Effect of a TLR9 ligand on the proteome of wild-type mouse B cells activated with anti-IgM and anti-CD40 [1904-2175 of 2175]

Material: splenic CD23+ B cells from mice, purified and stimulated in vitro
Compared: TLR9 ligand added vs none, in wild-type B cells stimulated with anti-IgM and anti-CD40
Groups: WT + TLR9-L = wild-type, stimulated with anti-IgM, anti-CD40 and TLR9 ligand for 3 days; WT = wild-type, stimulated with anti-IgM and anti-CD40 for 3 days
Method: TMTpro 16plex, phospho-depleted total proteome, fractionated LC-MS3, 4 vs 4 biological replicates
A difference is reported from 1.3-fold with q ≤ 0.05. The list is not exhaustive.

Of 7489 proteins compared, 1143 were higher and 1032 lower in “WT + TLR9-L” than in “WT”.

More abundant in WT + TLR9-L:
Rab11a  1.4x
Mvd  1.4x
Uqcc2  1.4x
Ubash3b  1.3x
Pnpt1  1.3x
Adpgk  1.3x
Mettl6  1.3x
Aprt  1.3x
Haao  1.3x
Mapre2  1.3x
Impa2  1.3x
Top1  1.3x
Mybbp1a  1.3x
Dync1li1  1.3x
Ufl1  1.3x
Ccdc88c  1.3x
Mtor  1.3x
Ythdc2  1.3x
Rcn3  1.3x
Slc6a6  1.3x
Pacs1  1.3x
Mtap  1.3x
Nlrc4  1.3x
Rnf141  1.3x
Serpinb1a  1.3x
Casz1  1.3x
Mark3  1.3x
Bbx  1.3x
Ttf1  1.3x
Tstd2  1.3x
Prune1  1.3x
Nek3  1.3x
Gemin4  1.3x
Zrsr2  1.3x
Tbpl1  1.3x
Parp14  1.3x
mKIAA1097  1.3x
AU040320  1.3x
Rpl7a  1.3x
Prkag1  1.3x
Cdkn2c  1.3x
Cep97  1.3x
Pnpla6  1.3x
Xpo5  1.3x
Grsf1  1.3x
Mcfd2  1.3x
Rdh11  1.3x
Camk2g  1.3x
Mob3a  1.3x
Aim2  1.3x
Arfgap3  1.3x
Ngdn  1.3x
Zfc3h1  1.3x
Rab9a  1.3x
Cpeb4  1.3x
Trip13  1.3x
Rpl7l1  1.3x
Ube3a  1.3x
Rpl35  1.3x
Tsfm  1.3x
Ddx54  1.3x
Tefm  1.3x
Hcfc2  1.3x
Srr  1.3x
Ppfibp2  1.3x
Orc4  1.3x
Nherf1  1.3x
Pign  1.3x
Naa38  1.3x
Cad  1.3x
Cobll1  1.3x
Psmd2  1.3x
Syvn1  1.3x
Rrp7a  1.3x
Ktn1  1.3x
Brix1  1.3x
Pik3ap1  1.3x
Adss1  1.3x
Utp3  1.3x
Psmd6  1.3x
N4bp2  1.3x
Nudt2  1.3x
Dph6  1.3x
Serf2  1.3x
Bcl2  1.3x
Gpsm1  1.3x
Tnpo2  1.3x
Ralgps2  1.3x
Ascc3  1.3x
Esrra  1.3x
Zc3h12d  1.3x
Tp53  1.3x
Isca2  1.3x
Sec61a2  1.3x
Hook1  1.3x
Napsa  1.3x
Mpnd  1.3x
Armc1  1.3x
Hspd1  1.3x
Dcaf13  1.3x
Aff4  1.3x
Rps18  1.3x
Nsun2  1.3x
Prr5  1.3x
Maoa  1.3x
Dock10  1.3x
Cdk5rap3  1.3x
Dok3  1.3x
Rabepk  1.3x
Traf7  1.3x
Dock8  1.3x
Poli  1.3x
Ttc32  1.3x
Edem3  1.3x
Cpne3  1.3x
Map2k1  1.3x
Rnasel  1.3x
Simc1  1.3x
Efl1  1.3x
Fv1  1.3x
Rpl7  1.3x
Trim35  1.3x
Rif1  1.3x
Anxa4  1.3x
Nadk2  1.3x
Rock2  1.3x
Mtg1  1.3x
Trub2  1.3x
Fpgs  1.3x
Wdr43  1.3x
Pan2  1.3x
Ptk2b  1.3x
Fam207a  1.3x
Psmd3  1.3x
Ccdc88b  1.3x
Ndfip2  1.3x
Ptcd2  1.3x
Malt1  1.3x
Dennd4c  1.3x
Q91WD4 – UPF0415 protein C7orf25 homolog  1.3x
Gsdmd  1.3x
Ptcd1  1.3x
Nkiras2  1.3x
Dhcr7  1.3x
N4bp1  1.3x
Exoc6  1.3x
Ipo7  1.3x
Nmt2  1.3x
Prepl  1.3x
Frmd8  1.3x
Acot7  1.3x
Ppp6r3  1.3x
Apaf1  1.3x
Q8C3W1 – Uncharacterized protein C1orf198 homolog  1.3x
Coa7  1.3x
Nphp3  1.3x
Kdm3a  1.3x
Pno1  1.3x
Itgb7  1.3x
Hook2  1.3x
Ipo4  1.3x
Arf6  1.3x
Hvcn1  1.3x
Otud6b  1.3x
Pithd1  1.3x
Icam2  1.3x
Rdh13  1.3x
Gprasp1  1.3x
Slc25a40  1.3x
Tmem30a  1.3x
Utp15  1.3x
5730455P16Rik  1.3x
Ascc2  1.3x
Ibtk  1.3x
Rad51b  1.3x
Impdh1  1.3x
Stk38l  1.3x
Fbxo38  1.3x
Gpr107  1.3x
Vamp2  1.3x
Rrp12  1.3x
Abt1  1.3x
Cd22  1.3x
Pdp2  1.3x
Usp32  1.3x
Huwe1  1.3x
Dync2i2  1.3x
Pdcl  1.3x
Tmem134  1.3x
Arhgap10  1.3x
H2-T23  1.3x

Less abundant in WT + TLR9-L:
Dtx2  1.3x
Pex16  1.3x
Sgf29  1.3x
Cenpc  1.3x
Bahd1  1.3x
Taf4  1.3x
Rprd2  1.3x
Wdr48  1.3x
Foxo3  1.3x
Capza2  1.3x
Cnbp  1.3x
Ccdc69  1.3x
Paip2  1.3x
Pspc1  1.3x
Aldh6a1  1.3x
Tacc3  1.3x
Znf512  1.3x
QNG1  1.3x
Ecd  1.3x
Fen1  1.3x
E2f1  1.3x
Acot9  1.3x
Acap1  1.3x
Smarca2  1.3x
Cenpt  1.3x
Cep78  1.3x
Ofd1  1.3x
Lclat1  1.3x
Nrdc  1.3x
COX2  1.3x
Npepl1  1.3x
Arhgap17  1.3x
Recql4  1.3x
L3mbtl3  1.3x
Myh10  1.3x
Snapin  1.3x
Slc35a4  1.3x
Elf2  1.3x
Slc25a11  1.3x
Rnf213  1.3x
Hsd17b8  1.3x
Txlna  1.3x
Inpp5d  1.3x
Tlr2  1.3x
Ctsh  1.3x
Bri3bp  1.3x
Fntb  1.3x
Hirip3  1.3x
Fam107b  1.3x
Trim32  1.3x
Rasal1  1.3x
Pole2  1.3x
Rnf135  1.3x
Zfp101  1.3x
Atp5pb  1.3x
Armc7  1.3x
Primpol  1.3x
Clip2  1.3x
Clec2i  1.3x
Uchl1  1.3x
Nucb2  1.3x
Lyst  1.3x
Gpatch1  1.3x
Tmem131l  1.3x
Gigyf1  1.3x
Slc50a1  1.3x
Nup153  1.3x
Bin2  1.3x
Tm9sf3  1.3x
Ubxn2b  1.3x
Cd2ap  1.3x
Adap1  1.3x
Cenpi  1.3x
Zfp746  1.3x
Lpgat1  1.3x
Ergic1  1.3x
Sppl2a  1.3x
Myo9b  1.3x
Snx17  1.3x
Cpt1a  1.3x
Siae  1.3x